Danio rerio mki67 Marker of proliferation Ki-67

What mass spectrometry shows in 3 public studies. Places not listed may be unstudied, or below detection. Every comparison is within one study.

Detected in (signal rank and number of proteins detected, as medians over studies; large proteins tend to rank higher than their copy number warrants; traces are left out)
sperm; no. 1600 of 4700 (1 study)
larval trunk; no. 2400 of 5700 (1 study)
PAC2 cells; no. 2600 of 6400 (1 study)

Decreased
zebrafish PAC2 embryonic cell line cultured cells; day 14 (stationary phase) vs day 8 (exponential phase): 3.6× (n=4)
zebrafish PAC2 embryonic cell line cultured cells; day 28 (late stationary phase) vs day 4 (early exponential phase): 5.9× (n=3)
zebrafish PAC2 embryonic cell line cultured cells; day 18 (early stationary phase) vs day 7 (mid-exponential phase): 3.6× (n=3)